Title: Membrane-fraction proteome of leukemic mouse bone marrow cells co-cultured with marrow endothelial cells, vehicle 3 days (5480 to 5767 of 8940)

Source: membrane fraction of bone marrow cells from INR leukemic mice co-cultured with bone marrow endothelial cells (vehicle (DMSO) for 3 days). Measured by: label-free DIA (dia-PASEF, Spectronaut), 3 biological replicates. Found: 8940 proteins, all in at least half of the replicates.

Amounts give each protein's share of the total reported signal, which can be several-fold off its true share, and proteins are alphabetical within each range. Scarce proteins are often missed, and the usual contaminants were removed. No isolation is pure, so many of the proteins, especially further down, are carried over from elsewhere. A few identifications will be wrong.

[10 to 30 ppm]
Cis-aconitate decarboxylase (Acod1) [P54987]: known location: mitochondrion; Adhesion G protein-coupled receptor L2 (Adgrl2) [Q8JZZ7]: known location: postsynaptic cell membrane; Type-1 angiotensin II receptor-associated protein (Agtrap) [Q9WVK0]: known location: endoplasmic reticulum and Golgi; UDP-N-acetylglucosamine transferase subunit ALG13 (Alg13) [Q9D8C3]: known location: endoplasmic reticulum; Ankyrin repeat and IBR domain-containing protein 1 (Ankib1) [Q6ZPS6]; AP-4 complex subunit mu-1 (Ap4m1) [Q9JKC7]: known location: Golgi and early endosome; AP-5 complex subunit beta-1 (Ap5b1) [Q3TAP4]; Amyloid-beta A4 precursor protein-binding family A member 3 (Apba3) [O88888]: known location: cytoplasm and perinuclear region; Amyloid beta precursor protein binding family B member 2 (Apbb2) [Q9DBR4]: known location: endoplasmic reticulum and Golgi; Arginase-2, mitochondrial (Arg2) [O08691]: known location: mitochondrion; Sarcoplasmic/endoplasmic reticulum calcium ATPase regulator ARLN (Arln) [Q99M08]: known location: endoplasmic reticulum; Armadillo repeat-containing X-linked protein 2 (Armcx2) [Q6A058]: known location: mitochondrion; Actin-related protein 2/3 complex subunit 1A (Arpc1a) [Q9R0Q6]: known location: cytoplasm and cytoskeleton; Putative Polycomb group protein ASXL2 (Asxl2) [Q8BZ32]: known location: nucleus; Cyclic AMP-dependent transcription factor ATF-6 beta (Atf6b) [O35451]: known location: endoplasmic reticulum and nucleus; Autophagy-related protein 16-1 (Atg16l1) [Q8C0J2]: known location: cytoplasm and preautophagosomal structure membrane; Phospholipid-transporting ATPase ID (Atp8b2) [P98199]: known location: cell membrane and endoplasmic reticulum; ATP synthase subunit C lysine N-methyltransferase (Atpsckmt) [Q9D1Z3]: known location: mitochondrion; Serine/threonine-protein kinase B-raf (Braf) [P28028]: known location: nucleus and cytoplasm; Complement C1q subcomponent subunit C (C1qc) [Q02105]: known location: secreted and cell surface; Calcium-binding and coiled-coil domain-containing protein 1 (Calcoco1) [Q8CGU1]: known location: cytoplasm and nucleus; Calcium/calmodulin-dependent protein kinase kinase 2 (Camkk2) [Q8C078]: known location: nucleus and cytoplasm; N-acetylneuraminate (7)9-O-acetyltransferase (Casd1) [Q7TN73]: known location: Golgi; Caspase-9 (Casp9) [Q8C3Q9]; Coiled-coil domain-containing protein 117 (Ccdc117) [Q6PB51]: known location: cytoplasm and cytoskeleton.
CD2 antigen cytoplasmic tail-binding protein 2 (Cd2bp2) [Q9CWK3]: known location: cytoplasm and nucleus; CD9 antigen (Cd9) [P40240]: known location: cell membrane and membrane; Cell division cycle-associated protein 2 (Cdca2) [Q14B71]: known location: nucleus; Phosphatidate cytidylyltransferase 1 (Cds1) [P98191]: known location: endoplasmic reticulum; Cilia- and flagella-associated protein 20 (Cfap20) [Q8BTU1]: known location: nucleus and cytoplasm; Chromodomain-helicase-DNA-binding protein 2 (Chd2) [E9PZM4]: known location: nucleus; Chromodomain-helicase-DNA-binding protein 5 (Chd5) [A2A8L1]: known location: nucleus and chromosome; Cytosolic iron-sulfur assembly component 2B (Ciao2b) [Q9D187]: known location: nucleus and cytoplasm; Cytosolic iron-sulfur assembly component 3 (Ciao3) [Q7TMW6]; Protein CIP2A (Cip2a) [Q8BWY9]: known location: cytoplasm and chromosome; CAP-Gly domain-containing linker protein 2 (Clip2) [Q9Z0H8]: known location: cytoplasm and cytoskeleton; C-Maf-inducing protein (Cmip) [Q9D486]: known location: nucleus and cytoplasm; Protein CMSS1 (Cmss1) [Q9CZT6]; Metal transporter CNNM2 (Cnnm2) [Q3TWN3]: known location: cell membrane; Collagen alpha-2(V) chain (Col5a2) [Q3U962]: known location: secreted and extracellular space; Coronin-2A (Coro2a) [Q8C0P5]; Cytochrome c oxidase assembly protein COX16 homolog, mitochondrial (Cox16) [Q9CR63]: known location: mitochondrion; Mast cell carboxypeptidase A (Cpa3) [P15089]: known location: cytoplasmic vesicle and secretory vesicle; Copper homeostasis protein cutC homolog (Cutc) [Q9D8X1]: known location: cytoplasm and nucleus; Pre-mRNA-splicing factor CWC25 homolog (Cwc25) [Q9DBF7]: known location: nucleus; C-X-C chemokine receptor type 4 (Cxcr4) [P70658]: known location: cell membrane and cell junction; m7GpppN-mRNA hydrolase (Dcp2) [Q9CYC6]: known location: cytoplasm and p-body; Triacylglycerol hydrolase DDHD2 (Ddhd2) [Q80Y98]: known location: cytoplasm and cytosol; Diablo IAP-binding mitochondrial protein (Diablo) [Q9JIQ3]: known location: mitochondrion and cytoplasm; DNA replication ATP-dependent helicase/nuclease DNA2 (Dna2) [Q6ZQJ5]: known location: nucleus and mitochondrion.
DnaJ homolog subfamily C member 28 (Dnajc28) [Q8VCE1]; Docking protein 1 (Dok1) [P97465]: known location: cytoplasm and nucleus; Diphthine methyltransferase (Dph7) [Q9CYU6]; Dipeptidyl peptidase 8 (Dpp8) [Q80YA7]: known location: cytoplasm; DNA damage-regulated autophagy modulator protein 2 (Dram2) [Q9CR48]: known location: lysosome and photoreceptor inner segment; Decapping and exoribonuclease protein (Dxo) [O70348]: known location: nucleus; Emopamil-binding protein-like (Ebpl) [Q9D0P0]: known location: endoplasmic reticulum; Enoyl-CoA hydratase domain-containing protein 3, mitochondrial (Echdc3) [Q9D7J9]: known location: mitochondrion; Endothelial cell-specific chemotaxis regulator (Ecscr) [Q3TZW0]: known location: cell membrane and cytoplasm; Protein EFR3 homolog B (Efr3b) [Q6ZQ18]: known location: cell membrane and cytoplasm; RNA polymerase II elongation factor ELL (Ell) [O08856]: known location: nucleus and cajal body; BRCA2-interacting transcriptional repressor EMSY (Emsy) [Q8BMB0]: known location: nucleus; Enhancer of polycomb homolog 2 (Epc2) [Q8C0I4]: known location: nucleus; Ectopic P granules protein 5 homolog (Epg5) [Q80TA9]: known location: cytoplasm and perinuclear region; Ephrin type-A receptor 3 (Epha3) [P29319]: known location: cell membrane and secreted; Ephrin type-B receptor 1 (Ephb1) [Q8CBF3]: known location: cell membrane and early endosome membrane; EPM2A-interacting protein 1 (Epm2aip1) [Q8VEH5]: known location: endoplasmic reticulum; ETS translocation variant 3 (Etv3) [Q8R4Z4]: known location: nucleus; Protein EVI2A (Evi2a) [P20934]: known location: membrane; Exocyst complex component 6B (Exoc6b) [A6H5Z3]; Protein FAM167B (Fam167b) [P17257]; F-box only protein 21 (Fbxo21) [Q8VDH1]; F-box only protein 5 (Fbxo5) [Q7TSG3]: known location: nucleus and cytoplasm; Tyrosine-protein kinase Fer (Fer) [P70451]: known location: cytoplasm and cytoskeleton; Formin-like protein 3 (Fmnl3) [Q6ZPF4]: known location: cytoplasm and cell membrane.
Focadhesin (Focad) [A2AKG8]: known location: cell junction and focal adhesion; Forkhead box protein O3 (Foxo3) [Q9WVH4]: known location: cytoplasm and cytosol; Galactose-1-phosphate uridylyltransferase (Galt) [Q03249]; Gametogenetin-binding protein 2 (Ggnbp2) [Q5SV77]: known location: cytoplasmic vesicle; Golgi reassembly-stacking protein 1 (Gorasp1) [Q91X51]: known location: Golgi; Probable G-protein coupled receptor 132 (Gpr132) [Q9Z282]: known location: cell membrane; Retinoic acid-induced protein 3 (Gprc5a) [Q8BHL4]: known location: cell membrane; Transcription initiation factor IIB (Gtf2b) [P62915]: known location: nucleus and chromosome; HBS1-like protein (Hbs1l) [Q69ZS7]: known location: cytoplasm; Host cell factor 2 (Hcfc2) [Q9D968]: known location: cytoplasm and nucleus; Protein HEG homolog 1 (Heg1) [E9Q7X6]: known location: cell membrane and cell junction; Adenosine 5'-monophosphoramidase HINT3 (Hint3) [Q9CPS6]: known location: cytoplasm and nucleus; Hyaluronan mediated motility receptor (Hmmr) [Q00547]: known location: cell surface and cytoplasm; Interferon-activable protein 211 (Ifi211) [P0DOV1]: known location: nucleus; Interferon-induced helicase C domain-containing protein 1 (Ifih1) [Q8R5F7]: known location: cytoplasm and nucleus; Antiviral innate immune response effector IFIT1 (Ifit1) [Q64282]: known location: cytoplasm; Interferon-related developmental regulator 2 (Ifrd2) [Q9D8U0]; Insulin-like growth factor 2 mRNA-binding protein 3 (Igf2bp3) [Q9CPN8]: known location: nucleus and cytoplasm; L-amino-acid oxidase (Il4i1) [O09046]: known location: secreted and cytoplasmic vesicle; Inositol polyphosphate-5-phosphatase A (Inpp5a) [Q7TNC9]: known location: cell membrane and cell projection; Iron-sulfur cluster assembly 2 homolog, mitochondrial (Isca2) [Q9DCB8]: known location: mitochondrion; Interferon-stimulated gene 20 kDa protein (Isg20) [Q9JL16]: known location: nucleus and nucleolus; Integrin alpha-IIb (Itga2b) [Q9QUM0]: known location: membrane; Integrin alpha-8 (Itga8) [A2ARA8]: known location: membrane and cell membrane; Katanin p80 WD40 repeat-containing subunit B1 (Katnb1) [Q8BG40]: known location: cytoplasm and cytoskeleton.
Laminin subunit beta-1 (Lamb1) [P02469]: known location: secreted and extracellular space; Neutrophil gelatinase-associated lipocalin (Lcn2) [P11672]: known location: secreted and cytoplasmic granule lumen; LIM domain-binding protein 1 (Ldb1) [P70662]: known location: nucleus; LIM domain-containing protein 1 (Limd1) [Q9QXD8]: known location: cytoplasm and nucleus; Leucine-rich repeat-containing protein 45 (Lrrc45) [Q8CIM1]: known location: cytoplasm and cytoskeleton; U6 snRNA-associated Sm-like protein LSm3 (Lsm3) [P62311]: known location: nucleus; LYR motif-containing protein 9 (Lyrm9) [Q3UN90]; Lysosomal enzyme trafficking factor (Lyset) [Q8BH26]: known location: Golgi; Mitochondrial assembly of ribosomal large subunit protein 1 (Malsu1) [Q9CWV0]: known location: mitochondrion; Dual specificity mitogen-activated protein kinase kinase 6 (Map2k6) [P70236]: known location: nucleus and cytoplasm; Membrane-bound transcription factor site-1 protease (Mbtps1) [Q9WTZ2]: known location: endoplasmic reticulum and Golgi; Hepatocyte growth factor receptor (Met) [P16056]: known location: membrane; N(6)-adenosine-methyltransferase catalytic subunit METTL3 (Mettl3) [Q8C3P7]: known location: nucleus and cytoplasm; Major facilitator superfamily domain-containing protein 12 (Mfsd12) [Q3U481]: known location: melanosome membrane and lysosome; Transmembrane protein 180 (Mfsd13a) [Q6PDE8]: known location: cell membrane; Mitochondrial dynamics protein MID49 (Mief2) [Q5NCS9]: known location: mitochondrion; Methylmalonic aciduria type A homolog, mitochondrial (Mmaa) [Q8C7H1]: known location: mitochondrion and cytoplasm; Large ribosomal subunit protein bL17m (Mrpl17) [Q9D8P4]: known location: mitochondrion; Transcription termination factor 4, mitochondrial (Mterf4) [Q8BVN4]: known location: mitochondrion; Methionyl-tRNA formyltransferase, mitochondrial (Mtfmt) [Q9D799]: known location: mitochondrion; Bifunctional methylenetetrahydrofolate dehydrogenase/cyclohydrolase 2, mitochondrial (Mthfd2l) [D3YZG8]: known location: mitochondrion; Myotubularin-related protein 12 (Mtmr12) [Q80TA6]: known location: cytoplasm and sarcoplasmic reticulum; Methionine synthase (Mtr) [A6H5Y3]: known location: cytoplasm; Murinoglobulin-1 (Mug1) [P28665]: known location: secreted; Multivesicular body subunit 12B (Mvb12b) [Q6KAU4]: known location: endosome and late endosome membrane.
Unconventional myosin-VI (Myo6) [Q64331]: known location: Golgi and nucleus; Mitotic-spindle organizing protein 2 (Mzt2) [Q9CQ25]: known location: cytoplasm and cytoskeleton; N-alpha-acetyltransferase 20 (Naa20) [P61600]: known location: cytoplasm and nucleus; N-alpha-acetyltransferase 30 (Naa30) [Q8CES0]: known location: cytoplasm and nucleus; N-acylneuraminate-9-phosphatase (Nanp) [Q9CPT3]; N-acyl-phosphatidylethanolamine-hydrolyzing phospholipase D (Napepld) [Q8BH82]: known location: Golgi and early endosome membrane; Nuclear cap-binding protein subunit 2 (Ncbp2) [Q9CQ49]: known location: nucleus and cytoplasm; Nuclear cap-binding protein subunit 3 (Ncbp3) [Q8BZR9]: known location: nucleus and cytoplasm; Neurochondrin (Ncdn) [Q9Z0E0]: known location: cytoplasm and cytosol; NCK-interacting protein with SH3 domain (Nckipsd) [Q9ESJ4]: known location: nucleus; Nuclear receptor coactivator 1 (Ncoa1) [P70365]: known location: nucleus; NADH dehydrogenase [ubiquinone] 1 beta subcomplex subunit 2, mitochondrial (Ndufb2) [Q9CPU2]: known location: mitochondrion; NADH dehydrogenase [ubiquinone] 1 beta subcomplex subunit 8, mitochondrial (Ndufb8) [Q9D6J5]: known location: mitochondrion; Protein NEDD1 (Nedd1) [P33215]: known location: cytoplasm and cytoskeleton; Negative elongation factor A (Nelfa) [Q8BG30]: known location: nucleus; NACHT, LRR and PYD domains-containing protein 3 (Nlrp3) [Q8R4B8]: known location: cytoplasm and cytosol; Nocturnin (Noct) [O35710]: known location: cytoplasm and nucleus; Nucleolar MIF4G domain-containing protein 1 (Nom1) [Q3UFM5]: known location: nucleus and nucleolus; Protein N-terminal asparagine amidohydrolase (Ntan1) [Q64311]: known location: cytoplasm; Cancer-related nucleoside-triphosphatase homolog (Ntpcr) [Q9CQA9]; Nucleolar and spindle-associated protein 1 (Nusap1) [Q9ERH4]: known location: cytoplasm and nucleus; Protein orai-3 (Orai3) [Q6P8G8]: known location: cell membrane; Origin recognition complex subunit 4 (Orc4) [O88708]: known location: nucleus; Origin recognition complex subunit 5 (Orc5) [Q9WUV0]: known location: nucleus and chromosome; Oxysterol-binding protein-related protein 3 (Osbpl3) [Q9DBS9]: known location: endoplasmic reticulum and cytoplasm.
P2X purinoceptor 1 (P2rx1) [P51576]: known location: cell membrane; ATPase PAAT (Paat) [Q9D2Q3]: known location: cytoplasm and mitochondrion; Pantothenate kinase 1 (Pank1) [Q8K4K6]: known location: nucleus and nucleolus; Poly [ADP-ribose] polymerase 2 (Parp2) [O88554]: known location: nucleus and chromosome; PCNA-interacting partner (Parpbp) [Q6IRT3]: known location: cytoplasm and nucleus; Protein PBDC1 (Pbdc1) [Q9D0B6]; Phosphatidylcholine transfer protein (Pctp) [P53808]: known location: cytoplasm; Phagosome assembly factor 1 (Phaf1) [Q922R1]: known location: cytoplasm and preautophagosomal structure; PHD finger protein 12 (Phf12) [Q5SPL2]: known location: nucleus; Pleckstrin homology-like domain family A member 3 (Phlda3) [Q9WV95]: known location: cytoplasm and membrane; Phosphatidylinositol 4-phosphate 5-kinase type-1 gamma (Pip5k1c) [O70161]: known location: cell membrane and endomembrane system; Cytoplasmic phosphatidylinositol transfer protein 1 (Pitpnc1) [Q8K4R4]: known location: cytoplasm and nucleus; 1-phosphatidylinositol 4,5-bisphosphate phosphodiesterase beta-2 (Plcb2) [A3KGF7]; 1-phosphatidylinositol 4,5-bisphosphate phosphodiesterase eta-2 (Plch2) [A2AP18]: known location: cytoplasm and cell membrane; Inactive phospholipase C-like protein 2 (Plcl2) [Q8K394]: known location: cytoplasm; Pleckstrin homology domain-containing family A member 3 (Plekha3) [Q9ERS4]: known location: Golgi; Pleckstrin homology domain-containing family G member 5 (Plekhg5) [Q66T02]: known location: cytoplasm and perinuclear region; Serine/threonine-protein kinase PLK1 (Plk1) [Q07832]: known location: nucleus and chromosome; Plexin-A1 (Plxna1) [P70206]: known location: cell membrane; Mismatch repair endonuclease PMS2 (Pms2) [P54279]: known location: nucleus; Probable thioesterase PNKD (Pnkd) [Q69ZP3]: known location: cell membrane and mitochondrion; DNA polymerase epsilon catalytic subunit A (Pole) [Q9WVF7]: known location: nucleus; DNA-directed RNA polymerases I, II, and III subunit RPABC5 (Polr2l) [P62876]: known location: nucleus and nucleolus; Serine/threonine-protein phosphatase 1 regulatory subunit 10 (Ppp1r10) [Q80W00]: known location: nucleus and chromosome; E3 ubiquitin-protein ligase PPP1R11 (Ppp1r11) [Q8K1L5].
PRELI domain-containing protein 2 (Prelid2) [Q0VBB0]; 5'-AMP-activated protein kinase subunit beta-1 (Prkab1) [Q9R078]; 5'-AMP-activated protein kinase subunit gamma-2 (Prkag2) [Q91WG5]; Protein kinase C beta type (Prkcb) [P68404]: known location: cytoplasm and nucleus; Protein prune homolog 2 (Prune2) [Q52KR3]: known location: cytoplasm; Pseudouridylate synthase PUS7L (Pus7l) [Q8CE46]; Uncharacterized protein KIAA0930 homolog (Q3UE31); UPF0764 protein C16orf89 homolog (Q3UST5): known location: secreted; Ester hydrolase C11orf54 homolog (Q91V76): known location: nucleus and cytoplasm; Protein Njmu-R1 (Q9CYI0); Mitochondrial protein C2orf69 homolog (Q9D9H8): known location: mitochondrion; Transcriptional regulator QRICH1 (Qrich1) [Q3UA37]: known location: nucleus and cytoplasm; Rab5 GDP/GTP exchange factor (Rabgef1) [Q9JM13]: known location: cytoplasm and early endosome; DNA repair protein RAD51 homolog 2 (Rad51b) [O35719]: known location: nucleus; Ras-related protein Rap-2a (Rap2a) [Q80ZJ1]: known location: midbody and cell projection; Ras GTPase-activating protein 2 (Rasa2) [P58069]: known location: cell membrane; Ras association domain-containing protein 3 (Rassf3) [Q99P51]: known location: cytoplasm and cytoskeleton; RanBP-type and C3HC4-type zinc finger-containing protein 1 (Rbck1) [Q9WUB0]; Ribokinase (Rbks) [Q8R1Q9]: known location: cytoplasm and nucleus; RNA-binding protein 7 (Rbm7) [Q9CQT2]: known location: nucleus and nucleoplasm; ATP-dependent DNA helicase Q1 (Recql) [Q9Z129]: known location: nucleus; DNA repair protein REV1 (Rev1) [Q920Q2]: known location: nucleus; RNA exonuclease 4 (Rexo4) [Q6PAQ4]: known location: nucleus and nucleolus; E3 ubiquitin-protein ligase rififylin (Rffl) [Q6ZQM0]: known location: cytoplasm and cytosol; DNA-binding protein RFX2 (Rfx2) [P48379]: known location: nucleus and cytoplasm.
Ral guanine nucleotide dissociation stimulator-like 2 (Rgl2) [Q61193]; Rhomboid domain-containing protein 3 (Rhbdd3) [Q8BP97]: known location: membrane; Rho-related GTP-binding protein RhoH (Rhoh) [Q9D3G9]: known location: cytoplasm and cell membrane; Rapamycin-insensitive companion of mTOR (Rictor) [Q6QI06]: known location: cell membrane and endoplasmic reticulum; 2-5A-dependent ribonuclease (Rnasel) [Q05921]: known location: cytoplasm and mitochondrion; RING finger protein 214 (Rnf214) [Q8BFU3]; RNA polymerase II-associated protein 1 (Rpap1) [Q80TE0]: known location: nucleus; RNA polymerase II-associated protein 3 (Rpap3) [Q9D706]; Small ribosomal subunit protein uS14 (Rps29) [P62274]: known location: cytoplasm and cytosol; Ribosomal RNA-processing protein 8 (Rrp8) [Q9DB85]: known location: nucleus and nucleolus; Runt-related transcription factor 1 (Runx1) [Q03347]: known location: nucleus; Scaffold attachment factor B2 (Safb2) [Q80YR5]: known location: cytoplasm and nucleus; Histone deacetylase complex subunit SAP130 (Sap130) [Q8BIH0]: known location: nucleus; SR-related and CTD-associated factor 4 (Scaf4) [Q7TSH6]: known location: nucleus; SR-related and CTD-associated factor 8 (Scaf8) [Q6DID3]: known location: nucleus; Sodium channel regulatory subunit beta-1 (Scn1b) [P97952]: known location: cell membrane and perikaryon; Secernin-2 (Scrn2) [Q8VCA8]; Sentrin-specific protease 6 (Senp6) [Q6P7W0]: known location: nucleus; SH3 domain-binding protein 5 (Sh3bp5) [Q9Z131]: known location: cytoplasmic vesicle membrane and mitochondrion; E3 ubiquitin-protein ligase SHPRH (Shprh) [Q7TPQ3]; Protein Shroom2 (Shroom2) [A2ALU4]: known location: apical cell membrane and cell junction; S-phase kinase-associated protein 1 (Skp1) [Q9WTX5]; Solute carrier family 25 member 33 (Slc25a33) [Q3TZX3]: known location: mitochondrion; Mitoferrin-1 (Slc25a37) [Q920G8]: known location: mitochondrion; Sodium-independent sulfate anion transporter (Slc26a11) [Q80ZD3]: known location: cell membrane and lysosome.
Nucleotide sugar transporter SLC35B4 (Slc35b4) [Q8CIA5]: known location: endoplasmic reticulum; Solute carrier family 35 member C2 (Slc35c2) [Q8VCX2]: known location: Golgi and endoplasmic reticulum; Zinc transporter ZIP1 (Slc39a1) [Q9QZ03]: known location: cell membrane and endoplasmic reticulum; Solute carrier family 22 member 18 (Slc67a1) [Q78KK3]: known location: apical cell membrane; Mitochondrial sodium/calcium exchanger protein (Slc8b1) [Q925Q3]: known location: mitochondrion and cell membrane; Antileukoproteinase (Slpi) [P97430]: known location: secreted; Mothers against decapentaplegic homolog 3 (Smad3) [Q8BUN5]: known location: cytoplasm and nucleus; Small integral membrane protein 12 (Smim12) [Q78RX3]: known location: membrane; Sorting nexin-11 (Snx11) [Q91WL6]: known location: cell membrane and endosome; Nuclear autoantigen Sp-100 (Sp100) [O35892]: known location: nucleus and pml body; Msx2-interacting protein (Spen) [Q62504]: known location: nucleus; DNA repair-scaffolding protein (Spidr) [Q8BGX7]: known location: nucleus; Protein SPT2 homolog (Spty2d1) [Q68FG3]: known location: nucleus and nucleolus; Translocon-associated protein subunit beta (Ssr2) [Q9CPW5]: known location: endoplasmic reticulum; Cohesin subunit SA-1 (Stag1) [Q9D3E6]: known location: nucleus and chromosome; STE20-related kinase adapter protein alpha (Strada) [Q3UUJ4]: known location: nucleus and cytoplasm; STAGA complex 65 subunit gamma (Supt7l) [Q9CZV5]: known location: nucleus; SUZ RNA-binding domain-containing (Szrd1) [Q6NXN1]; Transforming acidic coiled-coil-containing protein 3 (Tacc3) [Q9JJ11]: known location: cytoplasm and cytoskeleton; TBC1 domain family member 24 (Tbc1d24) [Q3UUG6]: known location: cell membrane and cytoplasm; Tectonin beta-propeller repeat-containing protein 1 (Tecpr1) [Q80VP0]: known location: cytoplasmic vesicle and autophagosome membrane; Terminal nucleotidyltransferase 4B (Tent4b) [Q68ED3]: known location: nucleus and nucleolus; Protein TESPA1 (Tespa1) [Q3U132]: known location: cytoplasm and endoplasmic reticulum; Testis-expressed protein 30 (Tex30) [Q3TUU5]; Transcription factor A, mitochondrial (Tfam) [P40630]: known location: mitochondrion and nucleus.
Transforming growth factor-beta receptor-associated protein 1 (Tgfbrap1) [Q3UR70]: known location: cytoplasm and early endosome; Trans-Golgi network integral membrane protein 1 (Tgoln1) [Q62313]: known location: cell membrane and Golgi; Mitochondrial import inner membrane translocase subunit Tim10 B (Timm10b) [Q9WV96]: known location: mitochondrion; Mitochondrial import inner membrane translocase subunit Tim9 (Timm9) [Q9WV98]: known location: mitochondrion; Tight junction-associated protein 1 (Tjap1) [Q9DCD5]: known location: Golgi and cell junction; TM2 domain-containing protein 3 (Tm2d3) [Q8BJ83]: known location: membrane; Transmembrane protein 184B (Tmem184b) [Q8BG09]: known location: membrane; Transmembrane protein 234 (Tmem234) [Q8R1E7]: known location: membrane; Thymosin beta-10 (Tmsb10) [Q6ZWY8]: known location: cytoplasm and cytoskeleton; Tumor necrosis factor alpha-induced protein 8-like protein 1 (Tnfaip8l1) [Q8K288]: known location: cytoplasm; Trinucleotide repeat-containing gene 6A protein (Tnrc6a) [Q3UHK8]: known location: cytoplasm and p-body; DNA topoisomerase 3-alpha (Top3a) [O70157]: known location: mitochondrion; Trophoblast glycoprotein (Tpbg) [Q9Z0L0]: known location: cell membrane; Tropomyosin beta chain (Tpm2) [P58774]: known location: cytoplasm and cytoskeleton; Trafficking protein particle complex subunit 6A (Trappc6a) [Q78XR0]: known location: Golgi and endoplasmic reticulum; tRNA (guanine(10)-N(2))-methyltransferase TRMT11 (Trmt11) [Q9CWH5]: known location: cytoplasm; tRNA (adenine(58)-N(1))-methyltransferase catalytic subunit TRMT61A (Trmt61a) [Q80XC2]: known location: nucleus; Tetraspanin-2 (Tspan2) [Q922J6]: known location: membrane; Tetraspanin-4 (Tspan4) [Q9DCK3]: known location: membrane; Alpha-tocopherol transfer protein-like (Ttpal) [Q9D3D0]; Thioredoxin domain-containing protein 9 (Txndc9) [Q9CQ79]: known location: cytoplasm and nucleus; Peroxisomal leader peptide-processing protease (Tysnd1) [Q9DBA6]: known location: peroxisome; Ubiquitin-conjugating enzyme E2 C (Ube2c) [Q9D1C1]; U6 snRNA phosphodiesterase 1 (Usb1) [Q91W78]: known location: nucleus; Protein UXT (Uxt) [Q9WTZ0]: known location: cytoplasm and nucleus.
Spermatogenesis-defective protein 39 homolog (Vipas39) [Q8BGQ1]: known location: cytoplasm and cytoplasmic vesicle; tRNA (guanine-N(7)-)-methyltransferase non-catalytic subunit WDR4 (Wdr4) [Q9EP82]: known location: nucleus and chromosome; WD repeat-containing protein 89 (Wdr89) [Q9D0R9]; WD repeat domain phosphoinositide-interacting protein 1 (Wipi1) [Q8R3E3]: known location: Golgi and endosome; Xylosyltransferase 2 (Xylt2) [Q9EPL0]: known location: Golgi and secreted; Zinc finger CCCH domain-containing protein 13 (Zc3h13) [E9Q784]: known location: nucleus and nucleoplasm; Zinc finger CCCH domain-containing protein 3 (Zc3h3) [Q8CHP0]: known location: nucleus; Palmitoyltransferase ZDHHC7 (Zdhhc7) [Q91WU6]: known location: Golgi; AN1-type zinc finger protein 6 (Zfand6) [Q9DCH6]: known location: cytoplasm; Zinc finger MYM-type protein 4 (Zmym4) [A2A791]; Zinc finger protein 318 (Znf318) [Q99PP2]: known location: nucleus; Zinc finger protein 638 (Znf638) [Q61464]: known location: nucleus; Zinc finger protein 830 (Znf830) [Q8R1N0]: known location: nucleus and chromosome.